## Equus caballus Mono-ADP ribosylhydrolase 1 (MACROD1)

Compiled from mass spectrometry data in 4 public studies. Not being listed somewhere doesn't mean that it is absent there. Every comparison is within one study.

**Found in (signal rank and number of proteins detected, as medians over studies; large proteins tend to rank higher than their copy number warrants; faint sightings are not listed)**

left ventricle — rank 270 of 2700 (1 study)
left atrium — rank 400 of 2800 (2 studies, 380 to 430)
right atrium — rank 480 of 3000 (1 study)
common digital extensor tendon — rank 1800 of 3800 (1 study)
superficial digital flexor tendon — rank 2100 of 4600 (1 study)
deep digital flexor tendon — rank 2200 of 3900 (1 study)
articular cartilage — rank 2000 of 3000 (1 study)